Title: nuoB (NADH-quinone oxidoreductase subunit B), Pseudomonas putida

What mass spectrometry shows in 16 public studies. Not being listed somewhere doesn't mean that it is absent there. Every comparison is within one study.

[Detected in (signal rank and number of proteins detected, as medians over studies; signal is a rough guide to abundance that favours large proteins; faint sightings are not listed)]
cultured cells — no. 470 of 2000 (16 studies, middle half 390 to 540)

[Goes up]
acetate vs glucose as sole carbon source [rhamnolipid-producing Pseudomonas putida JAG1 (KT2440 derivative) cells grown in M9 mineral medium]: 1.9x (n=5)

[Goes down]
CRISPRi PP_0812+PP_2136 vs control strain [Pseudomonas putida KT2440 CRISPRi strains engineered for isoprenol production]: 1.6x (n=3)